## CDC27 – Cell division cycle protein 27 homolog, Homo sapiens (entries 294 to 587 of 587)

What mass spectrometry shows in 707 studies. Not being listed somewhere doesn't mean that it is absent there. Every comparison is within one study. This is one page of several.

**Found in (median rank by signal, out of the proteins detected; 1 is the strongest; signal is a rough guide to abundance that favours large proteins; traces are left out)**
• ERα-CALUX cells | no. 2800 of 4700 (1 study)
• SK-MEL-147 cells | no. 3600 of 8000 (1 study)
• umbilical vein endothelial cells | no. 3100 of 5900 (2 studies, 2300 to 4000)
• colorectal cancer organoids | no. 3200 of 6300 (2 studies, 2500 to 4000)
• CD34+ hematopoietic stem/progenitor cells | no. 3400 of 7000 (1 study)
• induced pluripotent stem cells | no. 3600 of 7700 (14 studies, middle half 2800 to 4200)
• LS174T cells | no. 3200 of 6000 (1 study)
• pericytes (Homo sapiens with Human immunodeficiency virus 1 with Severe acute respiratory syndrome coronavirus 2) | no. 3300 of 6500 (1 study)
• prostate cancer cells | no. 3800 of 8400 (2 studies, 2900 to 4700)
• 22Rv1 cells | no. 3300 of 6300 (4 studies, 2400 to 3700)
• RPTEC/TERT1 cells | no. 2600 of 4000 (1 study)
• U251 cells | no. 3400 of 6600 (2 studies, 3300 to 3500)
• ML-2 cells | no. 3200 of 5800 (1 study)
• blood outgrowth endothelial cells | no. 3800 of 8300 (1 study)
• midbrain organoids | no. 3300 of 6300 (1 study)
• NCI-H1975 cells | no. 3700 of 7900 (1 study)
• THP-1 macrophages | no. 3100 of 5500 (4 studies, 2100 to 3900)
• SiHa cells (Homo sapiens with Human papillomavirus type 16) | no. 2600 of 3900 (1 study)
• HBEC3-KT cells | no. 2800 of 4600 (1 study)
• SK-OV-3 cells | no. 2900 of 4900 (2 studies, 2600 to 3200)
• mature monocyte-derived dendritic cells | no. 2600 of 3800 (1 study)
• LP-1 cells | no. 3800 of 8100 (1 study)
• pericytes (Homo sapiens with Severe acute respiratory syndrome coronavirus 2) | no. 3400 of 6500 (1 study)
• AsPC-1 cells | no. 3400 of 6700 (1 study)
• MM6 cells | no. 3200 of 5900 (1 study)
• LPS141 cells | no. 3400 of 6600 (1 study)
• HepAD38 cells | no. 2800 of 4400 (1 study)
• cardiac organoids | no. 3400 of 6600 (1 study)
• AC16 cells (Homo sapiens with Severe acute respiratory syndrome coronavirus 2) | no. 2800 of 4400 (1 study)
• iPSC-derived neurons | no. 3500 of 6900 (5 studies, 2400 to 4500)
• HMy2.C1R cells | no. 3700 of 7700 (1 study)
• RPE1 cells | no. 3000 of 5100 (2 studies, 2700 to 3400)
• PL-21 cells | no. 3200 of 5700 (1 study)
• JeKo-1 cells | no. 3200 of 5500 (1 study)
• iPSC-derived cardiomyocyte differentiation culture | no. 2800 of 4400 (1 study)
• proximal tubular epithelial cells | no. 3400 of 6400 (1 study)
• breast | no. 3300 of 5900 (1 study)
• Hs 578T cells | no. 3200 of 5600 (2 studies, 2700 to 3800)
• T cells | no. 3100 of 5300 (2 studies, 2900 to 3400)
• TEX cells | no. 3600 of 6800 (1 study)
• RCC4 cells | no. 3500 of 6300 (1 study)
• memory T cells | no. 3200 of 5500 (1 study)
• H1299 cells | no. 3800 of 7500 (2 studies, 2900 to 4600)
• Merkel cell carcinoma xenograft tumor (Homo sapiens with Mus musculus) | no. 4500 of 11000 (1 study)
• Mono-Mac-6 cells | no. 3400 of 6000 (1 study)
• ovarian carcinoma | no. 2900 of 4400 (1 study)
• prefrontal cortex | no. 4100 of 8500 (1 study)
• placenta barrier model | no. 3700 of 7000 (1 study)
• iPSC-derived microglia | no. 3600 of 6700 (2 studies, 2400 to 4800)
• 143B cells | no. 3000 of 4500 (1 study)
• dermal fibroblasts | no. 3400 of 5900 (5 studies, 2600 to 4300)
• liver sinusoidal endothelial cells | no. 3700 of 6800 (1 study)
• SKM-1 cells | no. 3400 of 6000 (1 study)
• Huh7 xenograft tumor (Homo sapiens with Mus musculus) | no. 3000 of 4400 (1 study)
• peripheral blood AML blasts | no. 3300 of 5500 (1 study)
• AML cells | no. 3500 of 6000 (3 studies, 2800 to 4100)
• ME-1 cells | no. 3400 of 5800 (1 study)
• HSMM-C3 cells | no. 2900 of 4100 (1 study)
• OV231 cells | no. 3800 of 7200 (1 study)
• iPSC-derived astrocytes | no. 3700 of 6800 (4 studies, 3100 to 4200)
• endothelial colony forming cells | no. 4100 of 8300 (1 study)
• AMO-1 cells | no. 3300 of 5300 (1 study)
• low-grade serous ovarian carcinoma cell lines | no. 3300 of 5500 (1 study)
• esophagus | no. 3500 of 6000 (1 study)
• ovarian tumor | no. 3900 of 7300 (3 studies, 3500 to 5300)
• keratinocytes | no. 3100 of 4600 (2 studies, 2800 to 3300)
• CaOV3 cells | no. 3200 of 5000 (1 study)
• IGROV1 cells | no. 3300 of 5200 (1 study)
• NCI-H660 cells | no. 4400 of 9500 (1 study)
• N/TERT keratinocytes | no. 3100 of 4700 (1 study)
• VCaP cells | no. 3900 of 7100 (1 study)
• NCI-H2030 cells | no. 3500 of 5600 (2 studies, 3000 to 4000)
• induced neurons | no. 4100 of 7600 (3 studies, 970 to 4400)
• A375R cells | no. 3500 of 5600 (1 study)
• OV81.2 cells | no. 4000 of 7200 (1 study)
• lentoid bodies | no. 4400 of 8700 (1 study)
• lung tumor | no. 3800 of 6600 (3 studies, 3200 to 4200)
• Ewing sarcoma xenograft tumors (Homo sapiens with Mus musculus) | no. 3600 of 5600 (1 study)
• myotubes | no. 3300 of 4800 (1 study)
• EOL-1 cells | no. 3700 of 5900 (1 study)
• HCCLM3 cells | no. 3700 of 5800 (1 study)
• NCI-H292 cells | no. 3700 of 6000 (1 study)
• prostate cancer organoids | no. 4000 of 7100 (1 study)
• Burkitt lymphoma tumor | no. 3400 of 4900 (1 study)
• KM12SM cells | no. 3900 of 6700 (1 study)
• peripheral blood mononuclear cells | no. 3800 of 6100 (2 studies, 3600 to 4000)
• H441 cells | no. 4300 of 7700 (2 studies, 4100 to 4400)
• iPSC-derived endothelial cells | no. 4000 of 6700 (1 study)
• THP-1 cells (Homo sapiens with Semliki Forest virus) | no. 3400 of 4900 (1 study)
• Capan-2 cells | no. 3400 of 4900 (1 study)
• OPM-2 cells | no. 4400 of 8100 (1 study)
• telencephalic organoids | no. 3700 of 5900 (1 study)
• colorectal tumor | no. 3800 of 6100 (3 studies, 1600 to 5700)
• lung | no. 4800 of 9800 (2 studies, 4700 to 5000)
• pancreatic neuroendocrine neoplasm | no. 4100 of 7000 (1 study)
• HPAF-II cells | no. 3400 of 4900 (1 study)
• peripheral blood leukemia cells | no. 3700 of 5600 (3 studies, 3500 to 3700)
• cerebral organoids | no. 4300 of 7500 (3 studies, 4100 to 5000)
• QBI-293 cells | no. 4100 of 7000 (1 study)
• microglia | no. 4300 of 7200 (1 study)
• hepatic stellate cells | no. 4000 of 6400 (1 study)
• liver | no. 4100 of 6600 (4 studies, 3500 to 4700)
• iPSC-derived macrophages | no. 4300 of 7200 (2 studies, 3200 to 5300)
• medulloblastoma | no. 4600 of 8200 (1 study)
• iPSC-derived cardiomyocytes | no. 4000 of 6200 (3 studies, 2500 to 4500)
• skin organoid epidermis | no. 4300 of 7100 (1 study)
• medulloblastoma tumor | no. 4600 of 8300 (1 study)
• KM12C cells | no. 4200 of 6800 (1 study)
• monocyte-derived macrophages | no. 4100 of 6300 (2 studies, 4000 to 4200)
• liver spheroids | no. 4000 of 5900 (1 study)
• lung adenocarcinoma cells | no. 4400 of 7100 (2 studies, 2800 to 6000)
• double-positive cells | no. 4000 of 5800 (1 study)
• neurons | no. 4000 of 5800 (1 study)
• head and neck squamous cell carcinoma tumor | no. 5000 of 9200 (1 study)
• iPSC-derived retinal pigment epithelium | no. 4600 of 7600 (1 study)
• colon organoids | no. 4700 of 7500 (1 study)
• EBC-1 cells | no. 4600 of 7100 (1 study)
• white matter | no. 4600 of 6900 (1 study)
• IMR-90 cells | no. 4800 of 7500 (1 study)
• organotypic epidermis | no. 4500 of 6700 (1 study)
• iPSC-derived dopaminergic neurons | no. 5200 of 8800 (1 study)
• transplanted colon organoids | no. 4600 of 6700 (1 study)
• patient-derived tumoroids | no. 4600 of 6600 (1 study)
• thoracic aorta | no. 4700 of 6800 (1 study)
• mobilized peripheral blood CD34+ cells | no. 5200 of 8300 (1 study)
• hESC-derived organoids | no. 4900 of 7200 (1 study)
• mammary xenograft tumor (Homo sapiens with Mus musculus) | no. 5300 of 8100 (1 study)
• leukemic stem/progenitor cells | no. 5300 of 7800 (1 study)

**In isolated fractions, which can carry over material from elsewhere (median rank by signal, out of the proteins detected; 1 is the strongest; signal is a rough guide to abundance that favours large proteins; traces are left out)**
• SH-SY5Y cells, cell surface | no. 220 of 2300 (1 study)
• K562 cells, NP-40-soluble fraction | no. 510 of 5400 (1 study)
• MDA-MB-231 cells, extracellular vesicles | no. 360 of 2000 (1 study)
• HEK293 cells, chromatin | no. 620 of 4500 (1 study)
• Huh7 cells, nucleus | no. 660 of 4200 (1 study)
• HEK293 cells, nucleoplasm | no. 700 of 4000 (1 study)
• fibroblasts, nucleus | no. 1000 of 6600 (1 study)
• fibroblasts, nucleus (Homo sapiens with Murine respirovirus) | no. 1100 of 6600 (1 study)
• HAP1 cells, nucleus | no. 650 of 2400 (1 study)
• RPE1 cells, chromatin | no. 1100 of 4600 (1 study)
• KBM-7 cells, chromatin | no. 960 of 3200 (1 study)
• fibroblasts, organelles (Homo sapiens with Murine respirovirus) | no. 1400 of 6700 (1 study)
• fibroblasts, organelles | no. 1500 of 6700 (1 study)
• metastatic melanoma tissue, extracellular vesicles | no. 1500 of 6000 (1 study)
• fibroblasts, cytosol | no. 1800 of 6100 (1 study)

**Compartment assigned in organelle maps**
• nucleus | U2OS cells, NCI-H1568 cells, NCI-H1975 cells, NCI-H2009 cells, NCI-H727 cells, Flp-In 293 cells, HEK293 cells, iNeurons
• high-density nucleosol, including ribosome | HCC827 cells, MCF7 cells, NCI-H322 cells, U251 cells

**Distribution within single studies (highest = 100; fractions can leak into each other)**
• CAL-51 cells 100, HCC1143 cells 90, SUM149PT cells 87, HCC38 cells 85, down to HCC1419 cells 52
• UT-7 cells 100, HEL92.1.7 cells 91, THP-1 cells 82, SET-2 cells 79, down to EOL-1 cells 38
• SH-4 cells 100, G-361 cells 81, SK-MEL-1 cells 72, SK-MEL-3 cells 71, down to A375 cells 46
• KYSE-270 cells 100, SU.86.86 cells 89, COR-L24 cells 58, TT cells 39
• A431 cells 100, K562 cells 87, LPS141 cells 86, SK-MEL-2 cells 78, down to MCF7 cells 50
• HPAC cells 100, Panc 10.05 cells 94, PANC-1 cells 91, MIA PaCa-2 cells 89, down to AsPC-1 cells 42
• HLE cells 100, SNU-387 cells 75, SNU-182 cells 74, HuH-1 cells 71, down to Hep3B cells 40
• GIN8 cells 100, GIN31 cells 58, GIN28 cells 51, astrocytes 38
• fractions of neural stem cells: nucleus 100, whole 27, cytosol 12
• K562 cells 100, MOLM-16 cells 91, NOMO-1 cells 44
• fractions of MDA-MB-231 cells: small extracellular vesicles 100, blebbisomes 68, motile vesicles 47, large extracellular vesicles 44

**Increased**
• EBV infection (2 days) vs uninfected [primary B cells isolated from human peripheral blood and cultured]: 1.5× (n=3)
• EBV infection (4 days) vs uninfected [primary B cells isolated from human peripheral blood and cultured]: 2.1× (n=3)
• EBV infection (7 days) vs uninfected [primary B cells isolated from human peripheral blood and cultured]: 1.9× (n=3)
• EBV infection (14 days) vs uninfected [primary B cells isolated from human peripheral blood and cultured]: 1.9× (n=3)
• EBV infection (28 days) vs uninfected [primary B cells isolated from human peripheral blood and cultured]: 1.9× (n=3)
• bone marrow (immature) reticulocytes vs circulating reticulocytes [human bone marrow reticulocytes vs human circulating reticulocytes isolated from peripheral blood]: 29× (n=4)
• neoplastic parenchyma vs histologically healthy acinar parenchyma [microdissected parenchymal regions of pancreas from pancreatic ductal adenocarcinoma patients]: 5.3× (n=9)
• HCMV infection (48 h) vs mock, in ZAP knockout cells [human HFF-1 foreskin fibroblasts]: 1.5× (n=4)
• 10 h (G2) vs 0 h after release from palbociclib arrest [human hTERT-RPE-1 cells synchronised with palbociclib]: 1.4× (n=2)
• 15 h (M/early G1) vs 0 h after release from palbociclib arrest [human hTERT-RPE-1 cells synchronised with palbociclib]: 1.5× (n=2)
• day 1 vs day 0 of neuronal differentiation [H9 human embryonic stem cells differentiating into induced neurons by NGN2 induction]: 1.4× (n=2)
• passage 0 vs day 17 of differentiation [human induced pluripotent stem cells differentiated into keratinocytes in culture]: 1.5× (n=5)
• 10-fold excess cysteine vs complete medium (24 h) [human K562 cells]: 2.3× (n=4)
• MDA-MB-231 triple-negative breast cancer cells vs non-tumorigenic MCF-10A cells [human MDA-MB-231 breast cancer cells vs human MCF-10A breast epithelial cells]: 4.7× (n=9)
• ALKAL2 (24 h) vs untreated [human NB1 neuroblastoma cells]: 1.3× (n=2)
• BCL2 inhibitor (72 h) vs DMSO [human high-grade serous ovarian cancer cells]: 7.3× (n=3)
• MEK inhibitor (72 h) vs DMSO [human high-grade serous ovarian cancer cells]: 7.8× (n=3)
• 500 nM decitabine vs untreated [human SKOV3-IP1 ovarian cancer cells]: 1.5× (n=3)

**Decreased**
• 6 Gy irradiation (48 h) vs untreated, in PBRM1 knockout cells [human 1BR3-hTERT immortalized fibroblasts]: 1.5× (n=2)
• vemurafenib (24 h) vs untreated [human A375 melanoma cells]: 1.5× (n=3)
• dexamethasone (1 µM, 48 h) vs untreated [human A549 lung adenocarcinoma cells]: 1.8× (n=4)
• 4 Gy ionizing radiation vs unirradiated, both PRDX6 knockdown [human A549 lung carcinoma cells]: 2.1× (n=3)
• PRDX6 knockdown vs control siRNA, both with 4 Gy ionizing radiation [human A549 lung carcinoma cells]: 1.8× (n=3)
• TGS1 knockdown vs control shRNA [human acute myeloid leukaemia cells]: 1.5× (n=3)
• cortical organoids (IDMA medium) vs undifferentiated iPSCs [10-week cortical organoids differentiated from human induced pluripotent stem cells vs human induced pluripotent stem cells (UCLiOO017-A-1 line)]: 14× (n=3)
• cortical organoids (BrainPhys medium) vs undifferentiated iPSCs [10-week cortical organoids differentiated from human induced pluripotent stem cells vs human induced pluripotent stem cells (UCLiOO017-A-1 line)]: 18× (n=3)
• rosiglitazone vs solvent control [adipocytes differentiated in culture from stromal vascular fraction cells of human subcutaneous adipose tissue]: 1.8× (n=7)
• WEHI-092 (10 µM, 6 h) vs DMSO [human DLD-1 colorectal cancer cells]: 1.8× (n=5)
• WEHI-092 (6 h) vs DMSO [human DLD-1 colorectal adenocarcinoma cells]: 1.8× (n=5)
• 5 µM FRB44 vs untreated [patient-derived GNS166 glioma stem cells cultured as adherent neural stem cell cultures]: 1.7× (n=4)
• 5 µM FRB56 vs untreated [patient-derived GNS166 glioma stem cells cultured as adherent neural stem cell cultures]: 1.6× (n=4)
• CB039 (24 h) vs DMSO [human HCT-116 colon cancer cells]: 1.6× (n=4)
• indisulam (24 h) vs DMSO [human HCT116 cells]: 1.5× (n=6)
• MRPS27 knockout vs wild type [human HEK293 cells]: 1.8× (n=4)
• follistatin vs untreated [human embryonic stem cell-derived skeletal muscle myotubes (GENEA016 line) differentiated in culture]: 1.7× (n=3)
• PHD2 and GSTP1 double knockout vs control [human HT29 colorectal cancer cells]: 1.7× (n=3)
• Inflachromene (5 days) vs untreated [proliferative early-passage human IMR90 lung fibroblasts]: 2.1× (n=3)
• serum starvation (0.01% FBS, 1 day) vs complete medium [proliferative early-passage human IMR90 lung fibroblasts]: 1.5× (n=3)
• induced hepatocytes vs iPSCs, both control [induced hepatocytes differentiated from human iPSCs in culture vs human induced pluripotent stem cells]: 1.6× (n=5)
• day 8 vs day 0 of neuronal differentiation [H9 human embryonic stem cells differentiating into induced neurons by NGN2 induction]: 1.4× (n=2)
• day 10 vs day 0 of neuronal differentiation [H9 human embryonic stem cells differentiating into induced neurons by NGN2 induction]: 1.5× (n=2)
• day 12 vs day 0 of neuronal differentiation [H9 human embryonic stem cells differentiating into induced neurons by NGN2 induction]: 1.5× (n=2)
• ATG12 knockout vs wild type [day-12 induced neurons derived from human H9 embryonic stem cells]: 1.4× (n=3)
• day 7 of neuronal induction vs undifferentiated iPSCs [human iPSC-derived cells carrying doxycycline-inducible NGN2, cultured feeder-free]: 1.5× (n=3)
• day 60 vs day 5 of maturation, wild type [human iPSC-derived cardiomyocytes]: 2.7× (n=3)
• day 28 of neuronal differentiation vs undifferentiated iPSCs [human KOLF2.1J iPSCs differentiated into neurons in culture]: 1.6× (n=5)
• day 5 vs day 0 of doxycycline-induced NGN3 differentiation [human NGN3-inducible iPSC-derived neurons (NGN3m line) differentiated in culture]: 1.7× (n=3)
• day 5 vs day 3 of doxycycline-induced NGN3 differentiation [human NGN3-inducible iPSC-derived neurons (NGN3m line) differentiated in culture]: 1.7× (n=3)
• day 7 of differentiation vs day 0 iPSCs [human Ff-I01 iPSCs differentiated into hepatocyte-like cells in 2D culture]: 2.2× (n=3)
• day 9 of differentiation vs day 0 iPSCs [human Ff-I01 iPSCs differentiated into hepatocyte-like cells in 2D culture]: 2.1× (n=3)
• day 11 of differentiation vs day 0 iPSCs [human Ff-I01 iPSCs differentiated into hepatocyte-like cells in 2D culture]: 2× (n=3)
• day 13 of differentiation vs day 0 iPSCs [human Ff-I01 iPSCs differentiated into hepatocyte-like cells in 2D culture]: 2.3× (n=3); this study has 2 more such comparisons
• chronic BRAF-inhibitor resistant vs parental, both DMSO-treated [human K029A melanoma cells]: 1.3× (n=3)
• PMA vs untreated, in SNORD127-inactivated cells [human K562 cells with SNORD127 gene inactivated]: 1.7× (n=3)
• PMA vs untreated, in SNORD98-inactivated cells [human K562 cells with SNORD98 gene inactivated]: 1.8× (n=4)
• PMA vs untreated, in SNORD91A-inactivated cells [human K562 cells with SNORD91A gene inactivated]: 1.8× (n=4)
• imatinib-resistant ImR vs parental K562, both drug-free [human K562 chronic myeloid leukemia cells and their imatinib-resistant derivative ImR]: 1.5× (n=4)
• long-term estrogen-deprived (LTED) cells in their own estrogen-free medium vs parental cells in normal medium [human MCF7 breast cancer cells]: 1.7× (n=3)
• long-term estrogen deprivation vs parental regular medium [human MCF7 breast cancer cells]: 1.7× (n=3)
• palbociclib (7 days) vs DMSO, in serum-containing medium [human MDA-MB-231 breast cancer cells]: 1.6× (n=2)
• palbociclib (7 days) vs DMSO, serum-free medium for the last 24 h [human MDA-MB-231 breast cancer cells]: 1.7× (n=3)
• ALKAL2 with lorlatinib vs ALKAL2 alone, 24 h [human NB1 neuroblastoma cells]: 1.4× (n=2)
• compound T (48 h) vs DMSO [human PC3 cells]: 1.8× (n=3)
• day 3 vs day 0 of neuronal induction, 2D culture [human ReNcell neural stem cells differentiated into neurons]: 1.6× (n=2)
• day 8 vs day 0 of neuronal induction, 2D culture [human ReNcell neural stem cells differentiated into neurons]: 2× (n=2)
• day 18 vs day 0 of neuronal induction, 2D culture [human ReNcell neural stem cells differentiated into neurons]: 2× (n=2)
• differentiation for 10 days vs undifferentiated, wild type [human SH-SY5Y neuroblastoma cells]: 2× (n=3)
• reconditioning with whole blood vs decellularized [tissue-engineered human veins]: 1.7× (n=15)
• aging vs control [human WI-38 fibroblast cells]: 2.4×

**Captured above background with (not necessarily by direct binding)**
• wild-type KRAS PhastID pull-down vs no-bait control [PhastID proximity-labeling streptavidin pull-downs from human A549 cells]: 66× (n=3)
• KRAS G12C PhastID pull-down vs no-bait control [PhastID proximity-labeling streptavidin pull-downs from human A549 cells]: 57× (n=3)
• KRAS G12D PhastID pull-down vs no-bait control [PhastID proximity-labeling streptavidin pull-downs from human A549 cells]: 37× (n=3)
• KRAS G12V PhastID pull-down vs no-bait control [PhastID proximity-labeling streptavidin pull-downs from human A549 cells]: 22× (n=3)
• STREP-HA-DUX4 pull-down vs parental cell control pull-down [tandem affinity pull-downs from nuclear extracts of human Flp-In T-REx 293 cells]: quantified only in DUX4 bait (n=2)
• IQGAP3 promoter region 1 DNA pull-down vs control pull-down [biotinylated DNA pull-downs from nuclear extracts of human glioblastoma stem cells]: 6.7× (n=2)
• IQGAP3 promoter region 2 DNA pull-down vs control pull-down [biotinylated DNA pull-downs from nuclear extracts of human glioblastoma stem cells]: 5.6× (n=2)
• anti-FLAG (FLAG-TCF7L1) pull-down vs IgG control [chromatin immunoprecipitates from doxycycline-induced human H9-TCF7L1 embryonic stem cells]: quantified only in FLAG-TCF7L1 (n=3)
• anti-IGF2BP3 pull-down vs control IgG, tunicamycin [anti-IGF2BP3 or control IgG immunoprecipitates from human HCT116 cells]: 24× (n=3)
• anti-IGF2BP3 pull-down with RNase wash vs control IgG, DMSO vehicle [anti-IGF2BP3 or control IgG immunoprecipitates from human HCT116 cells]: 30× (n=3)
• wild-type Sec61b pull-down vs control pull-down [Sec61b pull-downs from human HEK293 cells]: quantified only in Sec61b WT (n=2)
• wild-type Sec61b pull-down with ER stress-inducing drug vs control pull-down [Sec61b pull-downs from human HEK293 cells]: quantified only in Sec61b WT + drug (n=2)
• H1.2 pull-down vs empty beads [Strep-Tactin pull-downs from human HEK293T cell lysate]: 120× (n=3)
• H1.2 pull-down vs beads only [Strep-tag pull-downs from human HEK293T cell lysate with recombinant H1.2 bait vs Strep-tag pull-downs from human HEK293T cell lysate with no bait protein]: 79× (n=3)
• nucleosome pull-down vs empty beads [streptavidin-bead pull-downs from human HEK293T cell lysate]: 53× (n=3)
• chromatosome (unmodified H1.2) pull-down vs empty beads [streptavidin-bead pull-downs from human HEK293T cell lysate]: 61× (n=3)
• TurboID::SQSTM1 pull-down vs TurboID alone [streptavidin pull-downs of biotinylated proteins from human HEK-293T cells transduced with lentiviral constructs]: 4.1× (n=4)
• ARNTL pull-down vs IgG, cells in FBS [RIME pull-downs from human LNCaP prostate cancer cells]: 5.8× (n=4)
• ARNTL pull-down vs IgG, cells treated with enzalutamide for 48 h [RIME pull-downs from human LNCaP prostate cancer cells]: 6.4× (n=4)
• CXXC1 pull-down vs IgG control [anti-IgG, anti-CXXC1 and anti-SETD1 immunoprecipitations from human multiple myeloma cells]: 3.2× (n=4)
• TurboID-TRIM52 pull-down vs TurboID-EGFP pull-down, both untreated [streptavidin pull-downs of biotinylated proteins from human RKO cells expressing TurboID-TRIM52 vs streptavidin pull-downs of biotinylated proteins from human RKO cells expressing TurboID-EGFP]: 6× (n=3)
• APEX2-CCNF biotinylation with biotin-phenol vs without biotin-phenol [streptavidin pull-downs from human SH-SY5Y cells stably expressing myc-APEX2-CCNF]: quantified only in with biotin-phenol (n=3)
• HA-NPHP4 S862N pull-down vs HA-GFP alone [anti-HA pull-downs from human SK-N-BE2 neuroblastoma cells expressing HA-tagged proteins]: quantified only in NPHP4 S862N (n=4)
• YFP-PML pull-down vs wild-type control pull-down, both untreated [anti-GFP nanobody pull-downs from nuclear extracts of human U2OS cells]: 3× (n=4)
• YFP-PML pull-down vs wild-type control pull-down, both treated with 1 uM arsenic for 2 h [anti-GFP nanobody pull-downs from nuclear extracts of human U2OS cells]: 4.3× (n=4)
• GFP-TPX2 pull-down vs GFP alone [anti-GFP pull-downs from human U2OS cells]: quantified only in GFP-TPX2 (n=3)
• RPA70 pull-down vs IgG control [anti-RPA70 immunoprecipitates from FACS-sorted G1-phase human U-2 OS FUCCI cells vs anti-IgG control immunoprecipitates from FACS-sorted G1-phase human U-2 OS FUCCI cells]: quantified only in RPA70 IP (n=4)
• H3K9me3-targeted ProtA-Turbo vs IgG-targeted control [streptavidin pull-downs after antibody-targeted ProtA-Turbo biotinylation in human U937 cells]: 2.7× (n=3)

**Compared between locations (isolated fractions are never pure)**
• nucleus vs cytosol, resting cells [Homo sapiens CD4+ T cells]: 3× higher (n=3)
• nucleus vs cytoplasm in mock-infected cells [Homo sapiens cultured cells]: 4.9× higher (n=4)
• supermeres vs extracellular vesicle pellet, 2D culture [conditioned medium of human DiFi colorectal cancer cells]: quantified only in EV pellet 2D (n=3)
• nuclear vs cytoplasmic fraction, mock-infected [Homo sapiens foreskin fibroblasts]: 4.7× higher (n=3)
• nuclear fraction vs cytoplasmic fraction [Homo sapiens HEK293F cells]: 1.7× higher (n=4)
• 100,000 g pellet vs 10,000 g pellet [extracellular vesicles from conditioned medium of human Jurkat cells]: 1.9× lower (n=3)
• MCF-7 vs HEK293 cells [Homo sapiens]: 1.9× higher (n=3)
• MoVes vs small EVs [extracellular vesicles from human MDA-MB-231 breast cancer cells]: 2× lower (n=3)
• nucleus vs whole cell input [human neural stem cells]: 3.5× higher (n=4)
• nucleus vs cytosol [human neural stem cells]: 8× higher (n=4)
• RKO cells vs iPSCs [Homo sapiens]: 1.4× higher (n=3)

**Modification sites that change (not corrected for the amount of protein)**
• S220 phosphorylation (P30260): cisplatin for 24 h vs untreated, V5-CT45 cells [human OVCAR5 ovarian cancer cells]: 2.2× higher (n=4)
• S339 phosphorylation (P30260): cisplatin for 24 h vs untreated, V5 control cells [human OVCAR5 ovarian cancer cells]: 2.1× higher (n=4)
• S364 phosphorylation (P30260): 30 min anti-IgM stimulation vs unstimulated, both with DMSO solvent [human BL-2 Burkitt lymphoma cells]: 1.9× higher (n=2)
• S364 phosphorylation (P30260): 10% serum (10 min) vs untreated [human BT-474 cells]: 5× higher (n=4)
• S364 phosphorylation (P30260): 10% serum (10 min) vs untreated [human cardiac myocytes (HCM) in culture]: 3.8× higher (n=4)
• S364 phosphorylation (P30260): bFGF (50 ng/ml, 5 min) vs PBS, both with DMSO pretreatment [human D425 medulloblastoma cells]: 1.7× higher (n=3)
• S364 phosphorylation (P30260): bFGF (50 ng/ml, 5 min) vs PBS, both with Prostetin pretreatment [human D425 medulloblastoma cells]: 2.1× higher (n=3)
• S364 phosphorylation (P30260): 10% serum (10 min) vs untreated [human DLD-1 cells]: 10× higher (n=4)
• S364 phosphorylation (P30260): 10% serum (10 min) vs untreated [human HaCaT cells]: 8.1× higher (n=4)
• S364 phosphorylation (P30260): Salmonella infection for 2 h vs 30 min [human HCT116 cells]: 1.8× lower (n=3)
• S364 phosphorylation (P30260): 10% serum (10 min) vs untreated [human HepG2 cells]: 2.6× higher (n=4)
• S364 phosphorylation (P30260): 10% serum (10 min) vs untreated [human MIA PaCa-2 cells]: 2.7× higher (n=4)
• S364 phosphorylation (P30260): 10% serum (10 min) vs untreated [human ML-1 cells]: 6.6× higher (n=4)
• S364 phosphorylation (P30260): SCF (8 min) vs untreated [human skin-derived mast cells cultured from skin]: 48× higher (n=3)
• S364 phosphorylation (P30260): SCF (30 min) vs untreated [human skin-derived mast cells cultured from skin]: 42× higher (n=3)
• S364 phosphorylation (P30260): SCF (8 min) vs untreated [human skin-derived mast cells cultured from foreskin tissue]: 48× higher (n=3)
• S364 phosphorylation (P30260): SCF (30 min) vs untreated [human skin-derived mast cells cultured from foreskin tissue]: 42× higher (n=3)
• S364 phosphorylation (P30260): trametinib (1 µM, 2 h) vs DMSO [human WM239a melanoma cells stably expressing BRAF V600E]: 7.2× lower (n=4)
• S387 phosphorylation (P30260): MRTX1257 (24 h) vs DMSO [human MIA PaCa-2 pancreatic cancer cells]: 1.3× lower (n=4)
• S387 phosphorylation (P30260): 8 days vs 0 min of differentiation [human pluripotent stem cells differentiating into cerebral organoids]: 1.8× lower (n=4)
• S426 phosphorylation (P30260): 10% serum (10 min) vs untreated [human cardiac myocytes (HCM) in culture]: 8.4× lower (n=4)
• S426 phosphorylation (P30260): okadaic acid vs untreated [human retinal pigment epithelial cells]: 3.1× higher (n=3)
• S435 phosphorylation (P30260): HBSS starvation (1 h) vs fed DMEM [human A549 cells]: 1.8× lower (n=6)
• S435 phosphorylation (P30260): 10% serum (10 min) vs untreated [human HaCaT cells]: 2.2× higher (n=4)
• S435 phosphorylation (P30260): okadaic acid vs untreated [human retinal pigment epithelial cells]: 2.5× higher (n=3)
• T430 phosphorylation (P30260): 10% serum (10 min) vs untreated [human BT-474 cells]: 7.6× lower (n=4)
• T430 phosphorylation (P30260): 10% serum (10 min) vs untreated [human DLD-1 cells]: 11× higher (n=4)
• T430 phosphorylation (P30260): 10% serum (10 min) vs untreated [human ML-1 cells]: 60× lower (n=4)
• T446 phosphorylation (P30260): 30 min anti-IgM stimulation vs unstimulated, both with DMSO solvent [human BL-2 Burkitt lymphoma cells]: 2.5× lower (n=2)
• T446 phosphorylation (P30260): vvDD-IL2 vaccinia virus infection vs mock [human PANC-1 pancreatic carcinoma cells]: 1.7× lower (n=4)